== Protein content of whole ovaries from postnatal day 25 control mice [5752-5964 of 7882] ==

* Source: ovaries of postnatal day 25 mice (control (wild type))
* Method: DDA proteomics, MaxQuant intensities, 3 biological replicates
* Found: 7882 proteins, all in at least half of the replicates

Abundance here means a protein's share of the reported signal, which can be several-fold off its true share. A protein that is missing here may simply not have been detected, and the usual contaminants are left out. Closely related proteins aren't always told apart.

SEC14 domain and spectrin repeat-containing protein 1 (Sestd1) [Q80UK0]: 15 ppm; Sterol regulatory element-binding protein cleavage-activating protein (Scap) [Q6GQT6]: 15 ppm; Iron-responsive element-binding protein 2 (Ireb2) [Q811J3]: 15 ppm; Lysosomal dipeptide transporter MFSD1 (Mfsd1) [Q9DC37]: 15 ppm; HAUS augmin-like complex subunit 3 (Haus3) [Q8QZX2]: 15 ppm; 5-formyltetrahydrofolate cyclo-ligase (Mthfs) [Q9D110]: 15 ppm; Plasma alpha-L-fucosidase (Fuca2) [Q99KR8]: 15 ppm; Glycosyltransferase 8 domain-containing protein 1 (Glt8d1) [Q6NSU3]: 15 ppm; Glutamine and serine-rich protein 1 (Qser1) [A0A338P6K9]: 15 ppm; Atypical kinase COQ8B, mitochondrial (Coq8b) [Q566J8]: 15 ppm; E3 ubiquitin-protein ligase DTX3L (Dtx3l) [Q3UIR3]: 15 ppm; Inactive tyrosine-protein kinase transmembrane receptor ROR1 (Ror1) [Q9Z139]: 15 ppm; Protein C-mannosyl-transferase DPY19L3 (Dpy19l3) [Q71B07]: 15 ppm; Mediator of RNA polymerase II transcription subunit 16 (Med16) [Q6PGF3]: 15 ppm; rRNA-processing protein UTP23 homolog (Utp23) [Q9CX11]: 15 ppm; Calcitonin gene-related peptide type 1 receptor (Calcrl) [Q9R1W5]: 15 ppm; Ribosome quality control complex subunit NEMF (Nemf) [Q8CCP0]: 15 ppm; RUN and FYVE domain-containing protein 4 (Rufy4) [Q3TYX8]: 15 ppm; Large ribosomal subunit protein uL30-like 1 (Rpl7l1) [Q9D8M4]: 15 ppm; DNA mismatch repair protein Msh3 (Msh3) [P13705]: 15 ppm; 1-aminocyclopropane-1-carboxylate synthase-like protein 1 (Accs) [A2AIG8]: 15 ppm; Ensconsin (Map7) [O88735]: 15 ppm; Rho GTPase-activating protein 5 (Arhgap5) [P97393]: 15 ppm; Lysozyme C-2 (Lyz2) [P08905]: 15 ppm; tRNA (cytosine(72)-C(5))-methyltransferase NSUN6 (Nsun6) [Q7TS68]: 15 ppm; AP-3 complex subunit sigma-2 (Ap3s2) [Q8BSZ2]: 15 ppm; Baculoviral IAP repeat-containing protein 5 (Birc5) [O70201]: 15 ppm.
Transcription factor 12 (Tcf12) [Q61286]: 15 ppm; N-acetylmuramoyl-L-alanine amidase (Pglyrp2) [Q8VCS0]: 15 ppm; BAR/IMD domain-containing adapter protein 2-like 1 (Baiap2l1) [Q9DBJ3]: 15 ppm; Unconventional myosin-X (Myo10) [F8VQB6]: 15 ppm; Ataxin-1 (Atxn1) [P54254]: 15 ppm; Zinc finger protein 629 (Znf629) [Q6A085]: 15 ppm; Trafficking protein particle complex subunit 10 (Trappc10) [Q3TLI0]: 15 ppm; Rho GTPase-activating protein 23 (Arhgap23) [Q69ZH9]: 15 ppm; Myotubularin-related protein 5 (Sbf1) [Q6ZPE2]: 15 ppm; Liprin-alpha-3 (Ppfia3) [P60469]: 15 ppm; Transcription factor 21 (Tcf21) [O35437]: 15 ppm; ETS domain-containing transcription factor ERF (Erf) [P70459]: 15 ppm; Mitochondrial calcium uniporter regulator 1 (Mcur1) [Q9CXD6]: 15 ppm; BAR/IMD domain-containing adapter protein 2 (Baiap2) [Q8BKX1]: 15 ppm; Dynein light chain Tctex-type 3 (Dynlt3) [P56387]: 15 ppm; Complement C1q subcomponent subunit B (C1qb) [P14106]: 15 ppm; NADH dehydrogenase [ubiquinone] 1 alpha subcomplex assembly factor 4 (Ndufaf4) [Q9D1H6]: 15 ppm; Nucleolar protein 9 (Nop9) [Q8BMC4]: 15 ppm; 1-acyl-sn-glycerol-3-phosphate acyltransferase delta (Agpat4) [Q8K4X7]: 15 ppm; Autophagy-related protein 2 homolog B (Atg2b) [Q80XK6]: 15 ppm; WD repeat-containing protein 44 (Wdr44) [Q6NVE8]: 15 ppm; Kelch-like protein 25 (Klhl25) [Q8R2P1]: 15 ppm; Serine/threonine-protein kinase PLK1 (Plk1) [Q07832]: 15 ppm; RNA-binding protein 47 (Rbm47) [Q91WT8]: 15 ppm; Centrosomal protein POC5 (Poc5) [Q9DBS8]: 15 ppm; N-acetylgalactosaminyltransferase 7 (Galnt7) [Q80VA0]: 15 ppm; Amyloid-beta A4 precursor protein-binding family A member 3 (Apba3) [O88888]: 15 ppm.
T-complex protein 11-like protein 2 (Tcp11l2) [Q8K1H7]: 15 ppm; Forkhead box protein P2 (Foxp2) [P58463]: 15 ppm; Coiled-coil domain-containing protein 134 (Ccdc134) [Q8C7V8]: 15 ppm; Ribosome biogenesis protein NSA2 homolog (Nsa2) [Q9CR47]: 15 ppm; Protein FAM177A1 (Fam177a1) [Q8BR63]: 15 ppm; Dynein axonemal light chain 1 (Dnal1) [Q05A62]: 15 ppm; Plexin-A2 (Plxna2) [P70207]: 15 ppm; F-box only protein 38 (Fbxo38) [Q8BMI0]: 15 ppm; ICOS ligand (Icoslg) [Q9JHJ8]: 15 ppm; Metalloendopeptidase OMA1, mitochondrial (Oma1) [Q9D8H7]: 15 ppm; GA-binding protein subunit beta-2 (Gabpb2) [P81069]: 15 ppm; Cysteine-rich secretory protein LCCL domain-containing 2 (Crispld2) [Q8BZQ2]: 15 ppm; E3 SUMO-protein ligase CBX4 (Cbx4) [O55187]: 15 ppm; Atlastin-1 (Atl1) [Q8BH66]: 15 ppm; Mediator of RNA polymerase II transcription subunit 13 (Med13) [Q5SWW4]: 15 ppm; Immunoglobulin superfamily member 3 (Igsf3) [Q6ZQA6]: 15 ppm; Very low-density lipoprotein receptor (Vldlr) [P98156]: 15 ppm; Carboxypeptidase B2 (Cpb2) [Q9JHH6]: 15 ppm; Leucine-rich repeat-containing protein 1 (Lrrc1) [Q80VQ1]: 15 ppm; Sodium/hydrogen exchanger 6 (Slc9a6) [A1L3P4]: 15 ppm; Syntaxin-2 (Stx2) [Q00262]: 15 ppm; Alpha-1,2-mannosyltransferase ALG9 (Alg9) [Q8VDI9]: 15 ppm; Band 4.1-like protein 5 (Epb41l5) [Q8BGS1]: 15 ppm; Tetraspanin-14 (Tspan14) [Q8QZY6]: 15 ppm; Ribosome production factor 2 homolog (Rpf2) [Q9JJ80]: 15 ppm; Serine/threonine-protein kinase VRK2 (Vrk2) [Q8BN21]: 15 ppm; Immunoglobulin J chain (Jchain) [P01592]: 15 ppm.
Cytochrome c oxidase assembly protein COX16 homolog, mitochondrial (Cox16) [Q9CR63]: 15 ppm; Rab11 family-interacting protein 2 (Rab11fip2) [G3XA57]: 15 ppm; Tumor protein p53-inducible protein 11 (Trp53i11) [Q4QQM4]: 15 ppm; Small integral membrane protein 12 (Smim12) [Q78RX3]: 15 ppm; Ubiquitin carboxyl-terminal hydrolase 30 (Usp30) [Q3UN04]: 15 ppm; Ankyrin repeat and SOCS box protein 3 (Asb3) [Q9WV72]: 15 ppm; Splicing factor ESS-2 homolog (Ess2) [O70279]: 15 ppm; Targeting protein for Xklp2 (Tpx2) [A2APB8]: 15 ppm; Hepatocyte growth factor activator serine protease (Hgfac) [Q9R098]: 15 ppm; Nucleolar and spindle-associated protein 1 (Nusap1) [Q9ERH4]: 15 ppm; Calcium-independent phospholipase A2-gamma (Pnpla8) [Q8K1N1]: 15 ppm; Cdc42 effector protein 4 (Cdc42ep4) [Q9JM96]: 15 ppm; CCR4-NOT transcription complex subunit 8 (Cnot8) [Q9D8X5]: 15 ppm; Sortilin (Sort1) [Q6PHU5]: 15 ppm; Protocadherin alpha-10 (Pcdha10) [Q91Y20]: 15 ppm; Phospholipid transfer protein (Pltp) [P55065]: 15 ppm; Katanin p80 WD40 repeat-containing subunit B1 (Katnb1) [Q8BG40]: 15 ppm; Suppressor of IKBKE 1 (Sike1) [Q9CPR7]: 15 ppm; Serine protease inhibitor A3A (Serpina3a) [Q6P4P1]: 15 ppm; Tetratricopeptide repeat protein 32 (Ttc32) [Q9DAC7]: 15 ppm; Zinc finger CCHC domain-containing protein 17 (Zcchc17) [Q9ESX4]: 15 ppm; Peroxisomal membrane protein PMP34 (Slc25a17) [O70579]: 15 ppm; Actin-related protein 6 (Actr6) [Q9D864]: 15 ppm; Intraflagellar transport protein 20 homolog (Ift20) [Q61025]: 15 ppm; Ribonuclease P protein subunit p20 (Pop7) [Q9DCH2]: 15 ppm; Peroxisomal sarcosine oxidase (Pipox) [Q9D826]: 15 ppm; Citron Rho-interacting kinase (Cit) [P49025]: 15 ppm.
Ribonuclease 3 (Drosha) [Q5HZJ0]: 15 ppm; Transmembrane 7 superfamily member 3 (Tm7sf3) [Q9CRG1]: 15 ppm; Lipoyl synthase, mitochondrial (Lias) [Q99M04]: 15 ppm; Retrotransposon-derived protein PEG10 (Peg10) [Q7TN75]: 15 ppm; Semaphorin-4C (Sema4c) [Q64151]: 15 ppm; Protein FAM110C (Fam110c) [Q8VE94]: 14 ppm; Trimethylguanosine synthase (Tgs1) [Q923W1]: 14 ppm; Protein O-mannosyl-transferase TMEM260 (Tmem260) [Q8BMD6]: 14 ppm; E3 ubiquitin-protein ligase Praja-1 (Pja1) [O55176]: 14 ppm; Calcineurin B homologous protein 2 (Chp2) [Q9D869]: 14 ppm; Nuclear receptor coactivator 6 (Ncoa6) [Q9JL19]: 14 ppm; E3 ubiquitin-protein ligase RMND5A (Rmnd5a) [Q80YQ8]: 14 ppm; Exportin-6 (Xpo6) [Q924Z6]: 14 ppm; Sorting nexin-30 (Snx30) [Q8CE50]: 14 ppm; Phosphatidylinositol-3,5-bisphosphate 3-phosphatase MTMR4 (Mtmr4) [Q91XS1]: 14 ppm; Complement C2 (C2) [P21180]: 14 ppm; Uncharacterized protein C11orf96 homolog (Ag2) [Q3UPL5]: 14 ppm; Surfeit locus protein 1 (Surf1) [P09925]: 14 ppm; Receptor-type tyrosine-protein phosphatase C (Ptprc) [P06800]: 14 ppm; Lysine-specific demethylase 4A (Kdm4a) [Q8BW72]: 14 ppm; Ankyrin repeat domain-containing protein 11 (Ankrd11) [E9Q4F7]: 14 ppm; Cytochrome c oxidase assembly protein COX19 (Cox19) [Q8K0C8]: 14 ppm; BSD domain-containing protein 1 (Bsdc1) [Q80Y55]: 14 ppm; Estradiol 17-beta-dehydrogenase 2 (Hsd17b2) [P51658]: 14 ppm; 2-5A-dependent ribonuclease (Rnasel) [Q05921]: 14 ppm; CDGSH iron-sulfur domain-containing protein 3, mitochondrial (Cisd3) [B1AR13]: 14 ppm; 5'-3' exonuclease PLD4 (Pld4) [Q8BG07]: 14 ppm.
Low density lipoprotein receptor adapter protein 1 (Ldlrap1) [Q8C142]: 14 ppm; Monocarboxylate transporter 4 (Slc16a3) [P57787]: 14 ppm; Carboxypeptidase N catalytic chain (Cpn1) [Q9JJN5]: 14 ppm; Protein L-Myc (Mycl) [P10166]: 14 ppm; Dimethylaniline monooxygenase [N-oxide-forming] 2 (Fmo2) [Q8K2I3]: 14 ppm; Activating signal cointegrator 1 complex subunit 3 (Ascc3) [E9PZJ8]: 14 ppm; Transcription factor E2-alpha (Tcf3) [P15806]: 14 ppm; Histone-lysine N-methyltransferase EZH1 (Ezh1) [P70351]: 14 ppm; PHD finger protein 21A (Phf21a) [Q6ZPK0]: 14 ppm; Protein bicaudal C homolog 1 (Bicc1) [Q99MQ1]: 14 ppm; Zinc finger protein 431 (Znf431) [E9QAG8]: 14 ppm; Protein FAM185A (Fam185a) [Q7TPD2]: 14 ppm; Plakophilin-4 (Pkp4) [Q68FH0]: 14 ppm; LIM domain kinase 2 (Limk2) [O54785]: 14 ppm; Interferon-induced, double-stranded RNA-activated protein kinase (Eif2ak2) [Q03963]: 14 ppm; Coiled-coil domain-containing protein 97 (Ccdc97) [Q9DBT3]: 14 ppm; Centrosomal protein of 57 kDa (Cep57) [Q8CEE0]: 14 ppm; Zinc-regulated GTPase metalloprotein activator 1 (Zng1) [Q8VEH6]: 14 ppm; Ubiquitin-conjugating enzyme E2 R1 (Cdc34) [Q8CFI2]: 14 ppm; Probable RNA-binding protein 19 (Rbm19) [Q8R3C6]: 14 ppm; Clusterin-associated protein 1 (Cluap1) [Q8R3P7]: 14 ppm; Multivesicular body subunit 12B (Mvb12b) [Q6KAU4]: 14 ppm; ETS-related transcription factor Elf-1 (Elf1) [Q60775]: 14 ppm; Mitogen-activated protein kinase 13 (Mapk13) [Q9Z1B7]: 14 ppm; B9 domain-containing protein 1 (B9d1) [Q9R1S0]: 14 ppm; Mitotic-spindle organizing protein 1 (Mzt1) [Q8BUR9]: 14 ppm; Molybdate-anion transporter (Mfsd5) [Q921Y4]: 14 ppm.
Sorting nexin-7 (Snx7) [Q9CY18]: 14 ppm; Ras-responsive element-binding protein 1 (Rreb1) [Q3UH06]: 14 ppm; Putative GTP-binding protein 6 (Gtpbp6) [Q3U6U5]: 14 ppm; Lymphocyte-specific helicase (Hells) [Q60848]: 14 ppm; Bifunctional methylenetetrahydrofolate dehydrogenase/cyclohydrolase, mitochondrial (Mthfd2) [P18155]: 14 ppm; Intraflagellar transport protein 172 homolog (Ift172) [Q6VH22]: 14 ppm; Protein ecdysoneless homolog (Ecd) [Q9CS74]: 14 ppm; Aurora kinase B (Aurkb) [O70126]: 14 ppm; Runt-related transcription factor 1 (Runx1) [Q03347]: 14 ppm; Retinaldehyde dehydrogenase 3 (Aldh1a3) [Q9JHW9]: 14 ppm; Bridging integrator 2 (Bin2) [D3Z6Q9]: 14 ppm; Chitinase domain-containing protein 1 (Chid1) [Q922Q9]: 14 ppm; F-box only protein 10 (Fbxo10) [Q7TQF2]: 14 ppm; Piezo-type mechanosensitive ion channel component 1 (Piezo1) [E2JF22]: 14 ppm; RISC-loading complex subunit TARBP2 (Tarbp2) [P97473]: 14 ppm; Cathepsin O (Ctso) [Q8BM88]: 14 ppm; Liprin-beta-2 (Ppfibp2) [O35711]: 14 ppm; Protein phosphatase 1L (Ppm1l) [Q8BHN0]: 14 ppm; Phosphatidylinositol-3-phosphate phosphatase MTMR1 (Mtmr1) [Q9Z2C4]: 14 ppm; Mitochondrial adenyl nucleotide antiporter SLC25A23 (Slc25a23) [Q6GQS1]: 14 ppm; Serine/threonine-protein phosphatase 6 regulatory ankyrin repeat subunit C (Ankrd52) [Q8BTI7]: 14 ppm; Transcription factor RFX3 (Rfx3) [P48381]: 14 ppm; Mannose-binding protein A (Mbl1) [P39039]: 14 ppm; E3 SUMO-protein ligase PIAS4 (Pias4) [Q9JM05]: 14 ppm; Tyrosine-protein kinase receptor UFO (Axl) [Q00993]: 14 ppm; Condensin-2 complex subunit H2 (Ncaph2) [Q8BSP2]: 14 ppm; Chromobox protein homolog 8 (Cbx8) [Q9QXV1]: 14 ppm.
BTB/POZ domain-containing protein KCTD15 (Kctd15) [Q8K0E1]: 14 ppm; Adenine nucleotide translocase lysine N-methyltransferase (Antkmt) [Q501J2]: 14 ppm; ZZ-type zinc finger-containing protein 3 (Zzz3) [Q6KAQ7]: 14 ppm; UDP-galactose translocator (Slc35a2) [Q9R0M8]: 14 ppm; EF-hand domain-containing protein D1 (Efhd1) [Q9D4J1]: 14 ppm; COMM domain-containing protein 1 (Commd1) [Q8K4M5]: 14 ppm; C-type lectin domain family 14 member A (Clec14a) [Q8VCP9]: 14 ppm; Centrosomal protein of 170 kDa protein B (Cep170b) [Q80U49]: 14 ppm; Neurofibromin (Nf1) [Q04690]: 14 ppm; 40S small subunit processome assembly factor 1 (Fsaf1) [Q8CIL4]: 14 ppm; Phosphoprotein associated with glycosphingolipid-enriched microdomains 1 (Pag1) [Q3U1F9]: 14 ppm; Torsin-2A (Tor2a) [Q8R1J9]: 14 ppm; Inositol polyphosphate 5-phosphatase K (Inpp5k) [Q8C5L6]: 14 ppm; [F-actin]-monooxygenase MICAL2 (Mical2) [Q8BML1]: 14 ppm; Cyclin-dependent kinase 12 (Cdk12) [Q14AX6]: 14 ppm; Guanylate-binding protein 3 (Gbp3) [Q61107]: 14 ppm; Tripartite motif-containing protein 44 (Trim44) [Q9QXA7]: 14 ppm; Active regulator of SIRT1 (Rps19bp1) [Q8C6B9]: 14 ppm; Protein CBFA2T2 (Cbfa2t2) [O70374]: 14 ppm; Tudor domain-containing protein 7 (Tdrd7) [Q8K1H1]: 14 ppm; Protein yippee-like 5 (Ypel5) [P62700]: 14 ppm; Nuclear distribution protein nudE-like 1 (Ndel1) [Q9ERR1]: 14 ppm; Oxidoreductase NAD-binding domain-containing protein 1 (Oxnad1) [Q8VE38]: 14 ppm; Endoribonuclease Dicer (Dicer1) [Q8R418]: 14 ppm.